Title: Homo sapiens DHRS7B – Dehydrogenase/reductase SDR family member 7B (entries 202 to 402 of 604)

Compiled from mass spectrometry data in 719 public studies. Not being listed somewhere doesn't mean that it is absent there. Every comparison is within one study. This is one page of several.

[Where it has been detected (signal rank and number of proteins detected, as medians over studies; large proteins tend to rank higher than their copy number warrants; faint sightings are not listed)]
- cancer cell lines; rank 3100 of 6600 (1 study)
- JJN-3 cells; rank 3500 of 8400 (1 study)
- HaCaT cells; rank 3400 of 8400 (3 studies, 520 to 4300)
- kidney organoids; rank 2500 of 4200 (1 study)
- SW480 cells; rank 3100 of 6900 (5 studies, 2000 to 3700)
- iPSC-derived astrocytes (Homo sapiens with JC polyomavirus); rank 3300 of 7600 (1 study)
- MDA-MB-468 cells; rank 3100 of 6700 (3 studies, 2700 to 3500)
- olfactory bulb; rank 2200 of 3300 (1 study)
- cardiac microtissue; rank 2200 of 3300 (1 study)
- LM2 cells; rank 3300 of 7400 (1 study)
- thyroid gland; rank 2400 of 4100 (2 studies, 2200 to 2700)
- Calu-3 cells (Homo sapiens with Severe acute respiratory syndrome coronavirus 2); rank 3300 of 7400 (4 studies, 1800 to 3700)
- Huh7 cells; rank 3300 of 7500 (8 studies, middle half 2200 to 3900)
- HFFF2 cells (Homo sapiens with Human betaherpesvirus 5); rank 3200 of 6800 (1 study)
- microglia; rank 3300 of 7200 (1 study)
- temporal cortex; rank 2800 of 5300 (1 study)
- colon goblet cells; rank 3200 of 6800 (1 study)
- MCF10A cells; rank 3300 of 7300 (4 studies, 3000 to 4200)
- HGEK-16 gingival keratinocytes (Homo sapiens with Aggregatibacter aphrophilus); rank 2200 of 3300 (1 study)
- transplanted colon organoids; rank 2600 of 4700 (1 study)
- MCF7-TR cells; rank 2200 of 3100 (1 study)
- low-grade serous ovarian carcinoma cell lines; rank 2900 of 5500 (1 study)
- pancreatic duct-like organoids; rank 2800 of 5200 (2 studies, 2400 to 3100)
- A549-hACE2 cells; rank 3200 of 6700 (1 study)
- Huh7 cells (Homo sapiens with MERS coronavirus); rank 3200 of 6900 (1 study)
- bone marrow plasma cells; rank 2400 of 3900 (1 study)
- iPSC-derived cardiomyocytes; rank 3100 of 6500 (3 studies, 2800 to 3600)
- CD4+ T cells; rank 3400 of 7700 (2 studies, 2000 to 4800)
- fibroblasts; rank 3200 of 6800 (3 studies, 2400 to 4000)
- OE33 cells; rank 2900 of 5500 (1 study)
- colon mucosa; rank 2600 of 4600 (2 studies, 2600 to 2700)
- adrenal gland; rank 3200 of 6900 (2 studies, 1800 to 4700)
- iPSC-derived neurons; rank 3500 of 8200 (2 studies, 3400 to 3600)
- intermediate monocytes; rank 2500 of 4100 (1 study)
- A549 cells (Homo sapiens with Influenza A virus); rank 3600 of 8600 (3 studies, 2000 to 3800)
- MOLM-13 cells; rank 3400 of 7600 (2 studies, 3400 to 3500)
- differentiated neurons; rank 2200 of 3200 (1 study)
- blood neutrophils; rank 2600 of 4400 (4 studies, 1300 to 3200)
- NB4 cells; rank 2800 of 4900 (2 studies, 2500 to 3000)
- AsPC-1 cells; rank 3200 of 6700 (1 study)
- PANC-1 cells; rank 3200 of 6600 (3 studies, 3200 to 5000)
- H441 cells; rank 3400 of 7600 (3 studies, 2000 to 3700)
- fibroblasts (Homo sapiens with Human betaherpesvirus 5); rank 3300 of 6900 (1 study)
- bladder cancer cell lines; rank 2800 of 4900 (1 study)
- KM12SM cells; rank 3200 of 6700 (1 study)
- MV4-11 cells; rank 3300 of 7000 (4 studies, 2200 to 4000)
- CD4+ CAR-T cells; rank 2800 of 5100 (1 study)
- A549-hACE2 cells (Homo sapiens with Severe acute respiratory syndrome coronavirus 2); rank 3300 of 6700 (1 study)
- NCI-H292 cells; rank 3100 of 6000 (1 study)
- cerebral cortex; rank 2900 of 5200 (2 studies, 2600 to 3200)
- interventricular septum; rank 2900 of 5400 (1 study)
- D283 Med cells; rank 3900 of 9600 (1 study)
- VL-17A cells; rank 3100 of 6100 (1 study)
- T47D cells; rank 2800 of 4700 (4 studies, 1900 to 3700)
- iPSC-derived podocytes; rank 2300 of 3400 (1 study)
- HCT-15 cells; rank 3000 of 5400 (1 study)
- oral squamous cell carcinoma; rank 2700 of 4600 (1 study)
- H1299 cells; rank 3500 of 7300 (3 studies, 2800 to 3800)
- brainstem; rank 2600 of 4000 (1 study)
- bronchoalveolar lavage fluid; rank 2800 of 4600 (1 study)
- A549 cells; rank 3500 of 7400 (14 studies, middle half 3000 to 4200)
- HBEC3-KT cells; rank 2800 of 4600 (1 study)
- pancreatic tumor; rank 3700 of 8200 (2 studies, 3000 to 4400)
- mobilized peripheral blood CD34+ cells; rank 3700 of 8300 (1 study)
- U937 cells; rank 3300 of 6400 (1 study)
- monocyte-derived macrophages; rank 3100 of 5800 (5 studies, 2800 to 3800)
- PNT1A cells; rank 3000 of 5300 (1 study)
- HPAF-II cells; rank 2900 of 4900 (1 study)
- HUVEC-CS cells; rank 3200 of 5900 (1 study)
- U2OS cells; rank 3700 of 8000 (5 studies, 2000 to 4500)
- peripheral blood mononuclear cells; rank 3300 of 6300 (3 studies, 2600 to 4200)
- tumor; rank 3300 of 6200 (1 study)
- cerebral organoids; rank 3400 of 6800 (3 studies, 3000 to 4100)
- ovarian clear cell carcinoma cells; rank 3200 of 6100 (1 study)
- A549 cells (Homo sapiens with Influenza B virus); rank 3000 of 5300 (1 study)
- THP-1 macrophages; rank 3100 of 5500 (5 studies, 3000 to 4000)
- pericytes; rank 3400 of 6500 (1 study)
- LS174T cells; rank 3200 of 6000 (1 study)
- colon; rank 2800 of 4400 (5 studies, 1800 to 3000)
- left ventricle; rank 3000 of 5000 (5 studies, 1800 to 3500)
- Huh7 cells (Homo sapiens with SARS coronavirus); rank 3400 of 6500 (1 study)
- colon organoids; rank 3100 of 5400 (2 studies, 2300 to 3900)
- neutrophils; rank 3000 of 5000 (1 study)
- AC16 cells; rank 3400 of 6500 (2 studies, 3000 to 3800)
- melanoma; rank 3300 of 6100 (2 studies, 2900 to 3700)
- mature monocyte-derived dendritic cells; rank 2600 of 3800 (1 study)
- entorhinal cortex; rank 2900 of 4800 (1 study)
- peripheral blood leukemia cells; rank 3200 of 5600 (3 studies, 2700 to 3400)
- brain; rank 3000 of 5100 (3 studies, 2400 to 3200)
- monocyte-derived mature dendritic cells (Homo sapiens with Human alphaherpesvirus 1); rank 2700 of 3900 (1 study)
- U1 cells (Homo sapiens with Human immunodeficiency virus 1); rank 3400 of 6400 (1 study)
- U251 cells; rank 3200 of 5400 (1 study)
- Caco-2 cells (Homo sapiens with Severe acute respiratory syndrome coronavirus 2); rank 3100 of 5200 (3 studies, 2700 to 3400)
- A549-ACE2 cells; rank 3300 of 5700 (2 studies, 3100 to 3400)
- ovarian tumor; rank 3700 of 7300 (3 studies, 2300 to 4400)
- THP-1 cells; rank 3400 of 6100 (7 studies, 1500 to 4400)
- RKO cells; rank 3300 of 5900 (5 studies, 2300 to 4000)
- exocrine pancreas; rank 3300 of 5800 (2 studies, 3300 to 3400)
- induced neurons; rank 3800 of 7600 (3 studies, 3600 to 4200)
- SK-MEL-239 cells; rank 3000 of 4700 (1 study)
- cancer-associated fibroblasts; rank 3600 of 6700 (2 studies, 3400 to 3700)
- iPSC-derived cortical neurons; rank 3200 of 5500 (2 studies, 2400 to 4000)
- MKL-1 cells (Homo sapiens with Merkel cell polyomavirus); rank 2700 of 3900 (1 study)
- DKFZ-BT40 cells; rank 3300 of 5600 (1 study)
- MRC-5 cells; rank 3400 of 5900 (1 study)
- LNCaP AI cells; rank 3600 of 6700 (1 study)
- OV81.2 cells; rank 3700 of 7200 (1 study)
- BT-549 cells; rank 3700 of 7200 (2 studies, 3600 to 3900)
- A549-ACE2 cells (Homo sapiens with Severe acute respiratory syndrome coronavirus 2); rank 3300 of 5700 (2 studies, 3200 to 3500)
- SK-MEL-28 cells; rank 4600 of 11000 (1 study)
- gingival fibroblasts (Homo sapiens with Human alphaherpesvirus 1); rank 3200 of 5200 (1 study)
- induced pluripotent stem cells; rank 3900 of 7900 (11 studies, middle half 3600 to 4200)
- K029A cells; rank 3500 of 6300 (1 study)
- colorectal tumor; rank 4400 of 10000 (1 study)
- glioma stem cells; rank 4100 of 8500 (2 studies, 3600 to 4600)
- ML-2 cells; rank 3400 of 5800 (1 study)
- aortic smooth muscle cells; rank 3200 of 5300 (1 study)
- MM.1S cells; rank 3500 of 6100 (4 studies, 2200 to 4500)
- right atrium; rank 3300 of 5200 (2 studies, 3100 to 3400)
- MRC-5 cells (Homo sapiens with Simian adenovirus Y25 with Severe acute respiratory syndrome coronavirus 2); rank 3500 of 5900 (1 study)
- NIH:OVCAR-3 cells; rank 3200 of 4900 (1 study)
- liver sinusoidal endothelial cells; rank 3700 of 6800 (1 study)
- NCI-H2030 cells; rank 3600 of 6200 (1 study)
- SW1990 cells; rank 3800 of 7000 (1 study)
- testis; rank 3400 of 5700 (1 study)
- RC-K8 cells; rank 4000 of 7800 (1 study)
- HEL92.1.7 cells; rank 3500 of 5800 (1 study)
- iPSC-derived neural cells; rank 4100 of 8300 (1 study)
- pancreatic neuroendocrine neoplasm; rank 3800 of 7000 (1 study)
- A549 cells (Homo sapiens with Human adenovirus C serotype 5); rank 3400 of 5600 (1 study)
- lung tumor; rank 3700 of 6600 (3 studies, 2700 to 3900)
- glioblastoma cells; rank 3900 of 7200 (3 studies, 2700 to 5700)
- SNU-C5 cells (Homo sapiens with Escherichia coli); rank 4400 of 9100 (1 study)
- THP-1 macrophages (Homo sapiens with Vaccinia virus); rank 3900 of 7200 (1 study)
- TT cells; rank 4100 of 8100 (1 study)
- DLD-1 cells; rank 4400 of 8900 (3 studies, 2200 to 4600)
- THP-1 cells (Homo sapiens with Semliki Forest virus); rank 3200 of 4900 (1 study)
- KURAMOCHI cells; rank 3300 of 5100 (1 study)
- HFFF-TERT fibroblasts (Homo sapiens with Human betaherpesvirus 5); rank 3900 of 7000 (2 studies, 3300 to 4400)
- Hep3B2.1-7 cells; rank 3800 of 6600 (1 study)
- SEM cells; rank 4200 of 8100 (1 study)
- placenta barrier model; rank 3900 of 7000 (1 study)
- NCI-H1568 cells; rank 3900 of 7200 (1 study)
- cultured breast cell line; rank 3900 of 6900 (1 study)
- 143B cells; rank 3200 of 4500 (1 study)
- SKM-1 cells; rank 3600 of 6000 (1 study)
- HFF-1 cells; rank 4000 of 7200 (2 studies, 3200 to 4700)
- pericytes (Homo sapiens with Human immunodeficiency virus 1 with Severe acute respiratory syndrome coronavirus 2); rank 3800 of 6500 (1 study)
- pericytes (Homo sapiens with Severe acute respiratory syndrome coronavirus 2); rank 3800 of 6500 (1 study)
- TIG-3 cells; rank 3800 of 6700 (1 study)
- colorectal cancer organoids; rank 3700 of 6300 (2 studies, 3300 to 4200)
- vertebra bone marrow; rank 3500 of 5400 (1 study)
- OCI-AML5 cells; rank 3600 of 5900 (1 study)
- cardiac endothelial cells; rank 4300 of 8400 (1 study)
- PL-21 cells; rank 3600 of 5700 (1 study)
- iPSC-derived myoblasts; rank 3600 of 5700 (1 study)
- brain organoids (Homo sapiens with Oropouche virus); rank 3400 of 5200 (1 study)
- peripheral blood AML blasts; rank 3600 of 5500 (1 study)
- pluripotent stem cells; rank 3600 of 5600 (1 study)
- MEG-01 cells; rank 4100 of 7300 (2 studies, 3700 to 4500)
- HAP1 cells; rank 4100 of 7200 (7 studies, 3700 to 5400)
- breast; rank 3700 of 5900 (3 studies, 1800 to 4000)
- A375 cells; rank 3900 of 6400 (6 studies, 3100 to 4800)
- OPM-2 cells; rank 4400 of 8100 (1 study)
- HCCLM3 cells; rank 3700 of 5800 (1 study)
- SD-1 cells; rank 3700 of 5700 (1 study)
- skull; rank 3500 of 5100 (1 study)
- SCaBER cells; rank 3600 of 5400 (1 study)
- HL-60 cells; rank 3700 of 5700 (1 study)
- stem cell-derived cerebral organoids; rank 3700 of 5600 (1 study)
- hippocampus; rank 3600 of 5300 (1 study)
- Ramos cells; rank 4000 of 6600 (1 study)
- SH-SY5Y cells; rank 4500 of 8400 (7 studies, 4300 to 5400)
- telencephalic organoids; rank 3800 of 5900 (1 study)
- Panc 10.05 cells; rank 3700 of 5500 (1 study)
- white matter; rank 4100 of 6900 (1 study)
- SET-2 cells; rank 3800 of 5900 (1 study)
- SNU-C5 cells; rank 4400 of 8000 (1 study)
- endothelial colony forming cells; rank 4500 of 8300 (1 study)
- HT-1080 cells; rank 4700 of 8500 (2 studies, 4200 to 5100)
- PSN1 cells; rank 4800 of 8900 (1 study)
- NB1 cells; rank 4600 of 8300 (2 studies, 4500 to 4800)
- ARPE-19 cells; rank 4600 of 8300 (1 study)
- pelvis; rank 3800 of 5400 (1 study)
- tumor pericytes; rank 3800 of 5600 (1 study)
- vertebra; rank 3900 of 5700 (1 study)
- HCT116 cells; rank 4500 of 7700 (8 studies, middle half 4200 to 4900)
- MelJuSo cells; rank 4200 of 6700 (1 study)
- luminal progenitor cells; rank 3900 of 5800 (1 study)
- iPSC-derived midbrain dopaminergic neurons; rank 4300 of 6800 (2 studies, 4100 to 4400)
- EGI-1 cells; rank 4000 of 5800 (1 study)
- K562 cells; rank 4500 of 7500 (4 studies, 3100 to 5100)
- HUVEC; rank 4500 of 7500 (4 studies, 3400 to 4800)
- SUM159PT cells; rank 4200 of 6400 (2 studies, 3600 to 4800)
- foreskin fibroblasts; rank 4500 of 7200 (1 study)
- OCI-AML2 cells; rank 4100 of 6100 (1 study)
- HFFF-TERT fibroblasts; rank 4400 of 6900 (2 studies, 4000 to 4800)
- iPSC-derived midbrain progenitor cells; rank 4300 of 6700 (1 study)
- liver endothelial cells; rank 4900 of 8400 (1 study)
- neural progenitor cells; rank 4300 of 6500 (2 studies, 3800 to 4800)
- renal proximal tubular epithelial cells (Homo sapiens with BK polyomavirus); rank 4300 of 6400 (1 study)